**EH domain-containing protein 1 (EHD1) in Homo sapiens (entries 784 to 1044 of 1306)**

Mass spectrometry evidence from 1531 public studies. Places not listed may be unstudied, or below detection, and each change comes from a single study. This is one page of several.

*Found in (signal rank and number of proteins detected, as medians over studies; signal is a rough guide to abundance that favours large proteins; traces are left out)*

- kidney tubules: no. 1800 of 5000 (1 study)
- tumor-associated macrophages: no. 1800 of 4700 (2 studies, 670 to 2900)
- 22Rv1 cells: no. 1900 of 5200 (7 studies, 1300 to 3100)
- frontal lobe: no. 1400 of 3000 (1 study)
- cortical neurons: no. 1200 of 2200 (1 study)
- small airway: no. 1300 of 2600 (1 study)
- epidermis of skin equivalent: no. 1600 of 3700 (1 study)
- BxPC-3 cells: no. 1500 of 3300 (3 studies, 740 to 1500)
- LUHMES cells: no. 1800 of 4700 (2 studies, 1700 to 2000)
- decidua: no. 1200 of 1900 (1 study)
- medulla oblongata: no. 1400 of 2900 (1 study)
- UMRC-2 cells: no. 1300 of 2400 (1 study)
- intestine: no. 1300 of 2400 (2 studies, 1100 to 1500)
- KM12SM cells: no. 2200 of 6700 (1 study)
- B cells: no. 1500 of 2900 (3 studies, 680 to 2000)
- amygdala: no. 1100 of 1700 (1 study)
- BE(2)-C cells: no. 2000 of 5400 (2 studies, 1100 to 2900)
- Huh7 xenograft tumor (Homo sapiens with Mus musculus): no. 1800 of 4400 (1 study)
- ascending colon: no. 1300 of 2300 (1 study)
- LN-18 cells: no. 1300 of 2300 (1 study)
- DAOY cells: no. 2200 of 5900 (2 studies, 1700 to 2600)
- neural progenitor cells: no. 2100 of 5700 (5 studies, 1200 to 2700)
- OV81.2 cells: no. 2400 of 7200 (1 study)
- primary hepatocytes: no. 2000 of 4900 (3 studies, 890 to 2300)
- colorectal adenoma: no. 2100 of 5200 (2 studies, 2000 to 2200)
- double-positive cells: no. 2200 of 5800 (1 study)
- neurons: no. 2200 of 5800 (1 study)
- SCC-25 cells: no. 1700 of 3300 (1 study)
- RH36 cells: no. 1900 of 4300 (1 study)
- nasal epithelium ALI culture (Homo sapiens with Severe acute respiratory syndrome coronavirus 2): no. 2000 of 4300 (1 study)
- aortic valve: no. 1800 of 3800 (1 study)
- seminal vesicle: no. 1300 of 1800 (1 study)
- LNCaP AI cells: no. 2500 of 6700 (1 study)
- WM-266-4 cells: no. 1500 of 2500 (1 study)
- exocrine pancreas parenchyma: no. 1500 of 2500 (1 study)
- prostate: no. 1500 of 2500 (4 studies, 250 to 1900)
- nasal epithelium ALI culture: no. 2000 of 4300 (1 study)
- VM-Cub-1 cells: no. 1500 of 2400 (1 study)
- neuroblastoma cells: no. 1900 of 3800 (1 study)
- HCT-15 cells: no. 2400 of 5900 (2 studies, 1200 to 3600)
- brainstem organoids: no. 1700 of 3000 (1 study)
- WaGa cells (Homo sapiens with Merkel cell polyomavirus): no. 2100 of 4200 (1 study)
- hepatocytes: no. 1900 of 3500 (7 studies, 1200 to 2600)
- neural stem cell spheroids: no. 1700 of 2600 (1 study)
- T-REx-293 cells: no. 2700 of 7100 (2 studies, 2100 to 3400)
- anus: no. 1700 of 2600 (1 study)
- skin tumor: no. 2600 of 6500 (1 study)
- HBLAK cells: no. 1600 of 2400 (1 study)
- iPSC-derived cardiomyocyte differentiation culture: no. 2200 of 4400 (1 study)
- NLF cells: no. 2000 of 3600 (1 study)
- dental plaque (microbial community with Homo sapiens): no. 1700 of 2500 (1 study)
- HD-MB03 cells: no. 2300 of 4300 (2 studies, 1600 to 2900)
- LNCaP cells: no. 2700 of 6300 (5 studies, 2100 to 3900)
- ChiPS4 cells: no. 2100 of 3900 (1 study)
- SEM cells: no. 3100 of 8100 (1 study)
- A2780 cells: no. 3000 of 7300 (3 studies, 2300 to 3700)
- ACH-3P cells: no. 1800 of 2600 (1 study)
- H1944 cells: no. 1800 of 2700 (1 study)
- MKL-1 cells (Homo sapiens with Merkel cell polyomavirus): no. 2200 of 3900 (1 study)
- LGG275 astrocytoma cells: no. 2600 of 5300 (1 study)
- CHLA-266 cells: no. 1900 of 2700 (1 study)
- iPSC-derived midbrain progenitor cells: no. 3100 of 6700 (1 study)
- prostate tumor orthograft (Homo sapiens with Mus musculus): no. 2100 of 3100 (1 study)
- patient-derived glioblastoma cells: no. 2500 of 4100 (1 study)
- differentiated neurons: no. 2200 of 3200 (1 study)
- BeWo b30 cells: no. 2500 of 4000 (1 study)
- intracellular in epithelial cells (Pseudomonas aeruginosa with Homo sapiens): no. 2600 of 4200 (1 study)
- OV231 cells: no. 4200 of 7200 (1 study)

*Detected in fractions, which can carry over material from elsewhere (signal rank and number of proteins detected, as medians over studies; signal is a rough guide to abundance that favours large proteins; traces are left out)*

- K562 cells, lysosomal insoluble fraction: no. 42 of 3600 (1 study)
- A3.01 cells, extracellular vesicles: no. 23 of 770 (1 study)
- primary NK cells, extracellular vesicles: no. 35 of 1700 (1 study)
- HIPEC cells, extracellular vesicles: no. 43 of 2200 (1 study)
- regulatory T cells, extracellular vesicles: no. 29 of 840 (1 study)
- iPSC-derived astrocytes, extracellular vesicles: no. 62 of 3600 (1 study)
- HIPEC cells, extracellular vesicles (Homo sapiens with Human betaherpesvirus 5): no. 51 of 2300 (1 study)
- CD4+ T cells, extracellular vesicles: no. 34 of 1000 (1 study)
- iPSC-derived astrocytes, extracellular vesicles (Homo sapiens with JC polyomavirus): no. 66 of 3600 (1 study)
- trophectoderm stem cells, extracellular vesicles: no. 62 of 2300 (1 study)
- PLB-985 cells, extracellular vesicles (Homo sapiens with Aspergillus fumigatus): no. 55 of 1500 (1 study)
- natural killer cells, extracellular vesicles: no. 38 of 700 (1 study)
- SW480 cells, extracellular vesicles: no. 62 of 1600 (2 studies, 37 to 86)
- PLB-985 cells, extracellular vesicles: no. 61 of 1500 (1 study)
- PC-3 cells, membranes: no. 120 of 4600 (1 study)
- placental mesenchymal stromal cells, extracellular vesicles: no. 54 of 880 (1 study)
- PC-3 cells, extracellular vesicles: no. 58 of 1000 (3 studies, 36 to 320)
- CD8+ T cells, extracellular vesicles: no. 45 of 580 (1 study)
- Caco-2 cells, extracellular vesicles: no. 77 of 1700 (1 study)
- PANC-1 cells, extracellular vesicles: no. 98 of 2500 (1 study)
- brain microvascular endothelial cells, extracellular vesicles (Homo sapiens with Escherichia coli): no. 70 of 1200 (1 study)
- amniotic fluid, extracellular vesicles: no. 120 of 3400 (3 studies, 39 to 180)
- cerebrospinal fluid, extracellular vesicles: no. 46 of 470 (1 study)
- fibroblasts, mitochondria-enriched membranes: no. 120 of 3100 (1 study)
- ARPE-19 cells, extracellular vesicles: no. 90 of 1700 (1 study)
- 786-O cells, extracellular vesicles: no. 58 of 690 (1 study)
- HUVEC, extracellular vesicles (Homo sapiens with Zika virus): no. 64 of 660 (1 study)
- MDA-MB-231 cells, nucleus: no. 170 of 4600 (1 study)
- MDA-MB-231 cells, sheddome supernatant: no. 120 of 2100 (1 study)
- HUVEC, extracellular matrix deposit: no. 120 of 1700 (1 study)
- SK-MEL-147 cells, extracellular vesicles: no. 63 of 500 (1 study)
- MDA-MB-231 cells, exosomes: no. 67 of 530 (1 study)
- seminal plasma, extracellular vesicles: no. 140 of 2200 (1 study)
- nasal epithelial cells, mucus: no. 190 of 4000 (1 study)
- C91/PL cells, virions (Homo sapiens with Human T-lymphotropic virus 1): no. 140 of 2100 (1 study)
- NCI-H358 cells in decellularized lung scaffold, extracellular matrix extract (Homo sapiens with Rattus norvegicus): no. 170 of 3000 (1 study)
- platelets, extracellular vesicles: no. 87 of 810 (1 study)
- EBV B lymphoblastoid cells, cell surface: no. 160 of 2700 (1 study)
- virions (Human betaherpesvirus 5 with Homo sapiens): no. 150 of 2300 (2 studies, 94 to 210)
- glioma cells, extracellular vesicles: no. 100 of 980 (1 study)
- HT-1197 cells, amyloid fraction: no. 130 of 1500 (1 study)
- MDA-MB-468 cells, culture medium: no. 160 of 2400 (1 study)
- neutrophils, cytosol: no. 140 of 1500 (1 study)
- bronchial epithelial cells, mucus: no. 220 of 4000 (1 study)
- HT-29 cells, extracellular vesicles: no. 170 of 2300 (1 study)
- spinal cord, synaptoneurosomes: no. 270 of 5500 (1 study)
- MDA-MB-231 cells, extracellular vesicles: no. 150 of 1600 (6 studies, 25 to 380)
- myeloma cell lines, cell surface: no. 110 of 850 (1 study)
- OMM2.5 cells, extracellular vesicles: no. 150 of 1600 (1 study)
- urine, extracellular vesicles: no. 160 of 1500 (7 studies, 66 to 760)
- COLO 205 cells, extracellular vesicles: no. 200 of 2100 (1 study)
- BxPC-3 cells, extracellular vesicles: no. 260 of 3600 (2 studies, 190 to 330)
- LN-308 cells, culture medium: no. 140 of 1100 (1 study)
- MT-2 cells, extracellular vesicles (Homo sapiens with human T-lymphotropic virus 1): no. 110 of 570 (1 study)
- BxPC-3 cells, extracellular vesicles (Homo sapiens with Rattus norvegicus): no. 140 of 960 (1 study)
- breast adipose tissue, extracellular vesicles: no. 220 of 2300 (1 study)
- MDA-MB-231 cells, cytosol: no. 300 of 4200 (1 study)
- fibroblasts, virions (human cytomegalovirus with Homo sapiens): no. 93 of 400 (1 study)
- AGS cells, extracellular vesicles: no. 180 of 1400 (1 study)
- SK-OV-3 cells, extracellular vesicles: no. 160 of 1200 (1 study)
- ARPE-19 cells, late endosomes: no. 240 of 2400 (1 study)
- iPSC-derived cortical neurons, insoluble fraction: no. 280 of 3200 (1 study)
- SHEP21N cells, membranes: no. 280 of 3200 (1 study)
- HEK293T cells, extracellular vesicles: no. 230 of 2100 (3 studies, 120 to 270)
- platelets, secretome: no. 220 of 1900 (1 study)
- fetal cortex cerebroids, soluble ECM fraction: no. 270 of 2800 (1 study)
- T cells, extracellular vesicles: no. 120 of 560 (1 study)
- AGS cells, extracellular vesicles (Homo sapiens with Helicobacter pylori): no. 210 of 1600 (1 study)
- ARPE-19 cells, early endosomes: no. 260 of 2600 (1 study)
- BJ fibroblasts, protein aggregates: no. 200 of 1500 (1 study)
- LAPC-4 cells, extracellular vesicles: no. 400 of 5600 (1 study)
- PANC-1 cells, culture medium: no. 250 of 2200 (2 studies, 180 to 320)
- MCF10A cells, extracellular vesicles: no. 210 of 1500 (2 studies, 170 to 250)
- MHCC97L cells, extracellular vesicles: no. 200 of 1500 (1 study)
- cardiac progenitor cells, extracellular vesicles: no. 170 of 960 (2 studies, 110 to 220)
- endothelial cells, extracellular vesicles: no. 180 of 1100 (1 study)
- HUVEC, culture medium: no. 310 of 3100 (1 study)
- fibroblasts, organelles: no. 470 of 6700 (1 study)
- fibroblasts, organelles (Homo sapiens with Murine respirovirus): no. 470 of 6700 (1 study)
- HEK293T cells, lysosomes: no. 300 of 2700 (1 study)
- umbilical vein endothelial cells, mitochondria (Homo sapiens with Acinetobacter baumannii): no. 290 of 2600 (1 study)
- Jurkat cells, extracellular vesicles: no. 320 of 3100 (2 studies, 290 to 360)
- OVCAR-8 cells, cell surface: no. 220 of 1300 (1 study)
- foreskin fibroblasts, cytoplasm: no. 460 of 5900 (1 study)
- fibroblasts, culture medium: no. 230 of 1300 (1 study)
- brain microvascular endothelial cells, extracellular vesicles: no. 300 of 2200 (2 studies, 110 to 480)
- frontal cortex, extracellular matrix: no. 190 of 900 (1 study)
- trophectoderm stem cells, nanovesicles: no. 290 of 2100 (1 study)
- SK-BR-3 cells, membranes: no. 320 of 2500 (1 study)
- Expi293F cells, extracellular vesicles: no. 340 of 2900 (1 study)
- saliva, extracellular vesicles: no. 220 of 1100 (1 study)
- 16HBE14o- cells, microvesicles: no. 400 of 3800 (1 study)
- U2OS cells, mitochondrial membranes: no. 400 of 3600 (1 study)
- RL95-2 cells, extracellular vesicles: no. 250 of 1400 (1 study)
- blood plasma, extracellular vesicles: no. 310 of 2200 (2 studies, 210 to 420)
- AMO-1 cells, cell surface: no. 350 of 2600 (3 studies, 270 to 630)
- brain microvessels, microvessels: no. 270 of 1600 (1 study)
- vascular smooth muscle cells, extracellular vesicles: no. 330 of 2300 (2 studies, 200 to 450)
- placenta, extracellular matrix: no. 220 of 1100 (1 study)
- lung, extracellular vesicles: no. 290 of 1800 (1 study)
- IMR-90 cells, soluble fraction: no. 590 of 7100 (1 study)
- MRC-5 cells, extracellular vesicles: no. 210 of 830 (1 study)
- L363 cells, cell surface: no. 390 of 3000 (1 study)
- hemodialysis filter membrane eluate, eluate: no. 230 of 1000 (1 study)
- HCT116 cells, extracellular vesicles: no. 310 of 1800 (1 study)
- KE-37 cells, centrosomes: no. 400 of 3000 (1 study)
- blood plasma, depleted of abundant proteins: no. 400 of 3000 (3 studies, 330 to 820)
- K562 cells, lysosomes: no. 450 of 3700 (1 study)
- U2OS cells, mitochondria-enriched membranes: no. 480 of 3900 (1 study)
- MIHA cells, extracellular vesicles: no. 320 of 1800 (1 study)
- 16HBE14o- cells, extracellular vesicles: no. 220 of 830 (1 study)
- MDA-MB-231 cells, culture medium: no. 400 of 2700 (3 studies, 280 to 700)
- K562 cells, extracellular vesicles: no. 320 of 1700 (2 studies, 210 to 440)
- MOLM-14 cells, extracellular vesicles: no. 420 of 2800 (1 study)
- aortic valve, extracellular vesicles: no. 240 of 900 (1 study)
- fibroblasts, cytosol (Homo sapiens with Murine respirovirus): no. 620 of 5900 (1 study)
- IMR-90 cells, lysosomes: no. 300 of 1300 (1 study)
- K562 cells, mitochondria: no. 470 of 3100 (1 study)
- KOPN-8 cells, cell surface: no. 390 of 2100 (1 study)
- 16HBE14o- cells, microvesicles (Homo sapiens with Mycobacteroides abscessus): no. 570 of 4500 (1 study)
- K562 cells, NP-40-soluble fraction: no. 620 of 5400 (1 study)
- fibroblasts, cytosol: no. 660 of 6100 (1 study)
- Caco-2 cells, membranes: no. 440 of 2600 (1 study)
- HCT116 cells, nucleus: no. 600 of 4700 (1 study)
- engineered vascular tissue, soluble extract: no. 810 of 8100 (1 study)
- fetal cortex cerebroids, insoluble extracellular matrix fraction: no. 450 of 2500 (1 study)
- PNT2 cells, membranes: no. 490 of 3000 (1 study)
- iPSC-derived motor neurons, synaptosomes: no. 530 of 3300 (1 study)
- pancreatic cancer cell lines, cell surface: no. 550 of 3600 (1 study)
- pancreatic cancer cell lines, nucleus: no. 490 of 2800 (1 study)
- MRC-5 cells, membranes: no. 500 of 2800 (1 study)
- engineered vascular tissue, ECM-enriched extract (guanidine): no. 830 of 7800 (1 study)
- BEAS-2B cells, nucleus: no. 560 of 3600 (1 study)
- A549 cells, early endosomes (Homo sapiens with Influenza A virus): no. 820 of 7400 (1 study)
- SUIT-2 cells, culture medium: no. 420 of 1900 (1 study)
- brain white matter, myelin: no. 660 of 4600 (1 study)
- LNCaP cells, extracellular vesicles: no. 610 of 3800 (1 study)
- IMR-90 cells, insoluble fraction: no. 840 of 7300 (1 study)
- AC16 cells, extracellular vesicles: no. 450 of 2000 (1 study)
- fibroblasts, nucleus: no. 810 of 6600 (1 study)
- appendix, lysosome-enriched fraction: no. 460 of 2100 (1 study)
- ascites, extracellular vesicles: no. 390 of 1500 (1 study)
- myoblasts, membranes: no. 560 of 3000 (1 study)
- pancreatic stellate cells, cell surface: no. 430 of 1800 (1 study)
- fibroblasts, nucleus (Homo sapiens with Murine respirovirus): no. 840 of 6600 (1 study)
- KG-1a cells, SMA-resistant membranes: no. 550 of 2700 (1 study)
- lung, soluble fraction: no. 520 of 2300 (1 study)
- liver, low-speed pellet: no. 660 of 3600 (1 study)
- DOK cells, migrasomes: no. 520 of 2300 (1 study)
- RKO cells, culture medium: no. 520 of 2200 (1 study)
- pancreatic cancer cell lines, culture medium: no. 600 of 2900 (2 studies, 410 to 800)
- rhabdomyosarcoma cells, membranes: no. 750 of 4500 (1 study)
- RPMI 8226 cells, cell surface: no. 610 of 2900 (2 studies, 520 to 690)
- MDA-MB-231 cells, membranes: no. 760 of 4300 (1 study)
- brain, sarkosyl-insoluble fraction: no. 590 of 2500 (1 study)
- BEAS-2B cells, cytoplasm: no. 740 of 3800 (1 study)
- MEG-01 cells, secretome: no. 580 of 2300 (1 study)
- HEK293 cells, polysome fractions 9-10: no. 650 of 2900 (1 study)
- metastatic melanoma tissue, extracellular vesicles: no. 940 of 6000 (1 study)
- MIA PaCa-2 cells, soluble fraction: no. 540 of 2000 (1 study)
- iPSC-derived astrocytes, culture medium: no. 690 of 3100 (1 study)
- Huh7 cells, cytoplasm: no. 940 of 5700 (1 study)
- adipocytes, mitochondria: no. 560 of 2000 (1 study)
- A549 cells, late endosomes (Homo sapiens with Influenza A virus): no. 1100 of 7200 (1 study)
- HCT116 cells, cytoplasm: no. 660 of 2700 (1 study)
- iPSC-derived cardiac fibroblast matrix, decellularized extracellular matrix: no. 960 of 5700 (1 study)
- glioblastoma cells, mitochondria-associated membranes: no. 1100 of 7500 (1 study)
- myotubes, culture medium: no. 630 of 2500 (1 study)
- breast fibroblasts, extracellular vesicles: no. 550 of 1900 (1 study)
- cancer-associated fibroblasts, culture medium: no. 850 of 4100 (1 study)
- NB-EBC1 cells, plasma membrane: no. 940 of 5000 (1 study)
- cerebral cortex, microvessels: no. 1000 of 6100 (1 study)
- NCI-H358 tumoroids, extracellular matrix extract: no. 670 of 2500 (1 study)
- MIA PaCa-2 cells, culture medium: no. 700 of 2600 (1 study)
- mesenchymal stromal cells, extracellular vesicles: no. 640 of 2200 (1 study)
- HCT116 cells, membranes: no. 850 of 3800 (1 study)
- lung cancer cell lines, culture medium: no. 910 of 4100 (1 study)
- HEK293F cells, microsomes: no. 850 of 3500 (1 study)
- ASC52telo cells, extracellular vesicles: no. 880 of 3700 (1 study)
- K562 cells, mitochondria insoluble fraction: no. 750 of 2700 (1 study)
- liver, microsomes: no. 910 of 3800 (1 study)
- HEK293 cells, mitochondria: no. 860 of 3400 (3 studies, 780 to 2100)
- colorectal cancer cell lines, culture medium: no. 940 of 4100 (1 study)
- H1299 cells, nuclear inclusions: no. 850 of 3300 (1 study)
- RPE1 cells, chromatin: no. 1100 of 4600 (1 study)
- virions (Zaire ebolavirus with Homo sapiens): no. 930 of 3300 (1 study)
- SW480 cells, culture medium: no. 1200 of 5100 (1 study)
- NLF cells, plasma membrane: no. 1200 of 4300 (1 study)
- neuroblastoma xenograft, plasma membrane: no. 1200 of 4300 (1 study)
- HEK293T cells, microsomes: no. 1500 of 6400 (1 study)
- NGP cells, plasma membrane: no. 1500 of 5500 (1 study)
- angular gyrus, sarkosyl-insoluble fraction: no. 1900 of 7500 (1 study)

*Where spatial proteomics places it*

- cytoplasm (UniProt gives recycling endosome membrane and early endosome membrane): MRC-5 cells, fibroblasts